HEXB – Beta-hexosaminidase in Macaca mulatta

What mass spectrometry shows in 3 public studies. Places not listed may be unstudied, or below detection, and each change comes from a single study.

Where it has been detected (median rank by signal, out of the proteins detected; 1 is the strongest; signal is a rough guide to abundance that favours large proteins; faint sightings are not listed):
thyroid gland; #180 of 5000 (1 study)
cecum; #480 of 6500 (1 study)
spleen; #550 of 6400 (1 study)
cerebrospinal fluid; #220 of 750 (1 study)
ileocecum; #610 of 5300 (1 study)
skin of back; #700 of 5300 (1 study)
duodenum; #800 of 5900 (1 study)
pituitary gland; #950 of 7200 (1 study)
stomach; #980 of 6600 (1 study)
thymus; #1000 of 6800 (1 study)
kidney; #980 of 5900 (1 study)
ovary; #900 of 4400 (1 study)
lung; #1100 of 6200 (1 study)
adrenal gland; #1300 of 7100 (1 study)
uterus; #1100 of 4800 (1 study)
heart; #930 of 3300 (1 study)
carotid artery; #1100 of 4500 (1 study)
femoral artery; #1000 of 3500 (1 study)
aortic arch; #1300 of 4800 (1 study)
facial skin; #1200 of 3400 (1 study)
pancreas; #1500 of 5300 (1 study)
femoral vein; #1200 of 3300 (1 study)
fallopian tube; #1800 of 6400 (1 study)
liver; #1600 of 4900 (1 study)
supramarginal gyrus; #2900 of 6200 (1 study)
superior temporal gyrus; #3000 of 6000 (1 study)
frontal pole; #3000 of 6000 (1 study)
hippocampus; #3000 of 5800 (1 study)
hypothalamus; #3300 of 6100 (1 study)

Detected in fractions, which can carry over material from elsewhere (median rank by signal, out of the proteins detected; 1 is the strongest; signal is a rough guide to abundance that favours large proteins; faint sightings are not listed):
amniotic fluid, depleted of abundant proteins; #240 of 1300 (1 study)

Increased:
gestation day 135 vs day 85 [albumin-depleted amniotic fluid from pregnant rhesus macaques]: 1.8x (n=7)